Mus musculus Psmb8 (Proteasome subunit beta type-8) (entries 1 to 161 of 322)

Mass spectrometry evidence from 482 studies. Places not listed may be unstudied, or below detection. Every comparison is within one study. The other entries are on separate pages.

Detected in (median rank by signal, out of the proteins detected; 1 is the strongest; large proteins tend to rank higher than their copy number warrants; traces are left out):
• spinal cord macrophages — rank 290 of 8400 (1 study)
• thymus — rank 350 of 7800 (3 studies, 230 to 490)
• spleen T cells — rank 250 of 3300 (1 study)
• Th2 cells — rank 410 of 7200 (2 studies, 350 to 460)
• MutuDC cells — rank 390 of 6400 (1 study)
• Hoxb8-FL cells — rank 250 of 2600 (1 study)
• jejunum — rank 370 of 5400 (3 studies, 240 to 1300)
• naive CD8+ T cells — rank 350 of 4700 (2 studies, 280 to 420)
• N9 microglia — rank 410 of 6300 (1 study)
• activated T cells — rank 240 of 2300 (1 study)
• marginal zone B cells — rank 380 of 4900 (1 study)
• cultured microglia — rank 460 of 7000 (1 study)
• splenic marginal zone B cells — rank 380 of 4900 (1 study)
• alveolar macrophages — rank 350 of 4000 (1 study)
• CD8+ T cells — rank 460 of 6500 (15 studies, middle half 380 to 790)
• T cells — rank 410 of 5100 (4 studies, 280 to 1000)
• γδT17 cells — rank 450 of 6100 (1 study)
• activated CD4+ T cells — rank 430 of 4600 (2 studies, 410 to 450)
• cytotoxic T cells — rank 510 of 6600 (5 studies, 450 to 560)
• natural killer cells — rank 440 of 4600 (2 studies, 330 to 550)
• microglia — rank 490 of 5600 (10 studies, middle half 380 to 580)
• CD4+ T cells — rank 520 of 6100 (9 studies, middle half 410 to 600)
• bone marrow inflammatory monocytes — rank 550 of 6700 (1 study)
• splenic red pulp macrophages — rank 550 of 6400 (1 study)
• Hoxb8-derived macrophages — rank 500 of 5100 (2 studies, 450 to 540)
• lineage-negative bone marrow cells — rank 440 of 4000 (1 study)
• naive CD4+ T cells — rank 410 of 3500 (4 studies, 360 to 780)
• activated B cells — rank 660 of 7800 (2 studies, 610 to 700)
• Hoxb8 progenitor cells — rank 520 of 4800 (1 study)
• leukemia stem cells — rank 590 of 6100 (2 studies, 540 to 640)
• preMegE bone marrow progenitors — rank 490 of 4200 (1 study)
• bone marrow neutrophils — rank 470 of 3700 (4 studies, 170 to 1200)
• hematopoietic progenitor cells — rank 630 of 6600 (1 study)
• T-cell blasts — rank 500 of 4100 (1 study)
• bone marrow monocytes — rank 500 of 4100 (1 study)
• preosteoclasts — rank 600 of 5600 (1 study)
• lung neutrophils — rank 540 of 4000 (2 studies, 300 to 770)
• liver sinusoidal endothelial cells — rank 700 of 6500 (1 study)
• spleen B cells — rank 660 of 5900 (2 studies, 580 to 750)
• small intestine — rank 640 of 5200 (3 studies, 420 to 650)
• spleen — rank 700 of 6100 (13 studies, middle half 480 to 1200)
• GT1-7 cells — rank 560 of 3700 (1 study)
• preCFU-E bone marrow progenitors — rank 630 of 4400 (1 study)
• peritoneal macrophages — rank 780 of 6800 (1 study)
• macrophages — rank 700 of 5500 (2 studies, 490 to 920)
• lymph node T cells — rank 800 of 7000 (1 study)
• activated splenocytes — rank 690 of 5000 (1 study)
• blood basophils — rank 590 of 3700 (1 study)
• AML cells — rank 730 of 5600 (1 study)
• blood progenitor cells — rank 900 of 8300 (1 study)
• splenic CD4+ T cells — rank 420 of 1700 (1 study)
• subcutaneous white adipose tissue — rank 820 of 6100 (3 studies, 780 to 1100)
• BV-2 cells — rank 820 of 6000 (5 studies, 570 to 940)
• induced regulatory T cells — rank 660 of 3800 (1 study)
• pre-B cells — rank 590 of 3000 (2 studies, 370 to 810)
• synovial fluid — rank 480 of 2000 (1 study)
• calvaria — rank 730 of 4600 (1 study)
• bone marrow pro/pre-B cells — rank 720 of 4200 (1 study)
• back skin dermis — rank 490 of 1900 (1 study)
• cortical GFP-negative cells — rank 730 of 3900 (2 studies, 640 to 820)
• peritoneal mast cells — rank 800 of 4700 (1 study)
• peritoneal exudate cells — rank 810 of 4700 (1 study)
• gonadal adipose tissue — rank 960 of 6400 (1 study)
• blood myeloid cells — rank 930 of 6000 (1 study)
• bone marrow — rank 820 of 4400 (4 studies, 500 to 980)
• kidney glomerulus — rank 1200 of 8800 (1 study)
• B cells — rank 980 of 6000 (3 studies, 520 to 1100)
• hepatocellular carcinoma tumor — rank 420 of 1100 (1 study)
• visceral adipose tissue — rank 1200 of 8700 (1 study)
• nucleus pulposus — rank 870 of 4300 (1 study)
• RAW264.7 cells (Mus musculus with Streptococcus suis) — rank 710 of 2800 (1 study)
• cecal submucosal edema — rank 610 of 2100 (1 study)
• J774A.1 cells — rank 1000 of 5900 (1 study)
• immortalized macrophages — rank 790 of 3400 (2 studies, 510 to 1100)
• intestine — rank 1100 of 6000 (4 studies, 820 to 3200)
• ascites — rank 530 of 1500 (2 studies, 410 to 640)
• Ba/F3 cells — rank 970 of 4900 (3 studies, 760 to 1100)
• Th17 cells — rank 940 of 4600 (2 studies, 420 to 1500)
• adipose tissue — rank 1100 of 6500 (1 study)
• large intestine — rank 1200 of 7300 (1 study)
• blood plasma — rank 410 of 830 (9 studies, middle half 220 to 550)
• Hoxb8-derived neutrophils — rank 900 of 3900 (1 study)
• gonadal white adipocytes — rank 1300 of 7600 (1 study)
• bone marrow-derived macrophages — rank 880 of 3600 (13 studies, middle half 750 to 950)
• RAW264.7 cells — rank 1100 of 5100 (4 studies, 890 to 1300)
• saliva — rank 780 of 2700 (1 study)
• feces (microbial community with Mus musculus) — rank 410 of 750 (1 study)
• skin fibroblasts — rank 1100 of 5400 (1 study)
• forearm bone — rank 1200 of 6400 (1 study)
• colon — rank 960 of 3700 (10 studies, middle half 680 to 1400)
• ear dermis — rank 700 of 2000 (1 study)
• lung — rank 1200 of 5700 (19 studies, middle half 930 to 1800)
• bone marrow-derived dendritic cells — rank 880 of 2900 (2 studies, 710 to 1000)
• osteoclasts — rank 960 of 3400 (1 study)
• pericytes — rank 1200 of 5000 (1 study)
• bronchoalveolar lavage fluid — rank 740 of 1900 (2 studies, 510 to 970)
• dorsal root ganglion macrophages — rank 740 of 1900 (1 study)
• bone marrow-derived macrophages (Mus musculus with Mycobacterium avium) — rank 790 of 2100 (1 study)
• kidney abscess (Mus musculus with Staphylococcus aureus) — rank 780 of 2100 (1 study)
• IMG microglial cells — rank 1500 of 7700 (2 studies, 1300 to 1800)
• colonic mucus — rank 680 of 1500 (1 study)
• femur — rank 1100 of 3700 (2 studies, 800 to 1400)
• podocytes — rank 1500 of 7400 (1 study)
• immortalized bone marrow-derived macrophages — rank 1200 of 4400 (5 studies, 720 to 1500)
• mast cells — rank 1500 of 6600 (1 study)
• pelvis — rank 1400 of 6100 (1 study)
• retina — rank 1400 of 6100 (3 studies, 1400 to 4100)
• pancreatic islets — rank 1400 of 5700 (6 studies, 780 to 3300)
• dorsal root ganglion — rank 1800 of 8800 (2 studies, 710 to 2900)
• BMA3.1A7 cells — rank 1500 of 5500 (1 study)
• liver — rank 1400 of 4800 (87 studies, middle half 1100 to 1600)
• cerebrospinal fluid — rank 850 of 1800 (1 study)
• colon epithelial cells — rank 1600 of 6800 (3 studies, 1500 to 3000)
• glomeruli — rank 2000 of 9700 (1 study)
• LSK hematopoietic stem and progenitor cells — rank 780 of 1500 (1 study)
• bone marrow-derived dendritic cells (Mus musculus with Murine coronavirus) — rank 1000 of 2600 (1 study)
• ileum — rank 1200 of 3600 (2 studies, 750 to 1700)
• small intestine epithelium — rank 1300 of 4200 (2 studies)
• kidney (Mus musculus with Mouse kidney parvovirus) — rank 930 of 2100 (1 study)
• lung tumor — rank 1500 of 5000 (2 studies, 490 to 2400)
• thoracic aorta — rank 1900 of 7900 (1 study)
• intestinal epithelial cells — rank 1800 of 7300 (1 study)
• neuroblastoma tumor — rank 1900 of 8200 (2 studies, 1400 to 2500)
• subcutaneous adipose tissue — rank 1700 of 6200 (2 studies, 1300 to 2200)
• epididymal white adipose tissue — rank 1600 of 4800 (5 studies, 1100 to 2100)
• ileum (Mus musculus with Schistosoma mansoni) — rank 740 of 1100 (1 study)
• abscess interface (Mus musculus with Staphylococcus aureus) — rank 1100 of 2200 (1 study)
• NSC-34 cells — rank 1800 of 6300 (1 study)
• glomerular endothelial cells — rank 1500 of 4000 (1 study)
• kidney tubules — rank 1900 of 6600 (1 study)
• sciatic nerve — rank 2000 of 6700 (4 studies, 1300 to 3100)
• trachea — rank 870 of 1300 (1 study)
• brain endothelial cells — rank 1600 of 4300 (5 studies, 260 to 1700)
• sublingual gland — rank 1500 of 3900 (1 study)
• cortical thymic epithelial cells — rank 1300 of 2900 (1 study)
• fetal liver HSPCs — rank 1500 of 3800 (1 study)
• brown adipose tissue — rank 1700 of 4700 (7 studies, 1100 to 2900)
• alveolar type 2 cells — rank 1600 of 3700 (1 study)
• cortical cultures — rank 1700 of 4200 (1 study)
• stomach — rank 2300 of 7700 (3 studies, 1900 to 4200)
• Hepa 1-6 cells — rank 2300 of 7800 (1 study)
• monocytic MDSCs — rank 1100 of 1900 (1 study)
• cortex — rank 2100 of 6700 (1 study)
• MII oocytes — rank 1900 of 5200 (2 studies, 1500 to 2400)
• oocytes — rank 1800 of 4700 (2 studies, 660 to 3000)
• cortical cultures (Mus musculus with Human alphaherpesvirus 1) — rank 1700 of 4100 (1 study)
• granulosa cells — rank 1500 of 3200 (1 study)
• liver endothelial cells — rank 1700 of 4100 (1 study)
• hypothalamus — rank 2200 of 6300 (3 studies, 1700 to 2900)
• hematopoietic stem cells — rank 1100 of 1500 (3 studies, 690 to 5000)
• MH22a cells — rank 2200 of 6300 (1 study)
• peripheral nerve — rank 1500 of 2900 (1 study)
• cortical astrocytes — rank 2300 of 6500 (1 study)
• mesangial cells — rank 1700 of 3500 (1 study)
• reprogrammed hepatocytes — rank 1800 of 3800 (1 study)
• kidney cortex — rank 1200 of 1800 (1 study)
• submandibular gland — rank 1800 of 3900 (1 study)
• blastocyst — rank 2100 of 5200 (2 studies, 2000 to 2200)
• midbrain — rank 2100 of 5100 (1 study)
• superior mesenteric artery — rank 1400 of 2400 (1 study)
• circle of Willis — rank 1900 of 4000 (1 study)